# PP_2664, histidine kinase, Pseudomonas putida [Q88JI5]

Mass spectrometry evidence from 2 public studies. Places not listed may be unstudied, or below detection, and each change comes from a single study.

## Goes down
  isoprenol vs no isoprenol — Pseudomonas putida KT2440 strain HGL0496 cultured in M9 glucose medium — quantified only in 0496 no isoprenol (n=3)
  isoprenol vs no isoprenol — Pseudomonas putida KT2440 strain HGL0500 cultured in M9 glucose medium — quantified only in 0500 no isoprenol (n=3)
  isoprenol vs no isoprenol — Pseudomonas putida KT2440 strain HGL0638 cultured in M9 glucose medium — quantified only in 0638 no isoprenol (n=3)
  CRISPRi PP_0368/PP_0812/PP_1769 array vs control strain — Pseudomonas putida KT2440 cultures carrying CRISPRi gRNA arrays — quantified only in control (n=3)
  CRISPRi PP_0368+PP_0751+PP_0813 vs control strain — Pseudomonas putida KT2440 CRISPRi strains engineered for isoprenol production — quantified only in control (n=3)
  CRISPRi PP_0368+PP_0751+PP_4189 vs control strain — Pseudomonas putida KT2440 CRISPRi strains engineered for isoprenol production — quantified only in control (n=3)
  CRISPRi PP_0368+PP_0812+PP_0813+PP_0815 vs control strain — Pseudomonas putida KT2440 CRISPRi strains engineered for isoprenol production — quantified only in control (n=3)
  CRISPRi PP_0368+PP_0812+PP_0815+PP_2136 vs control strain — Pseudomonas putida KT2440 CRISPRi strains engineered for isoprenol production — quantified only in control (n=3); this study has 3 more such comparisons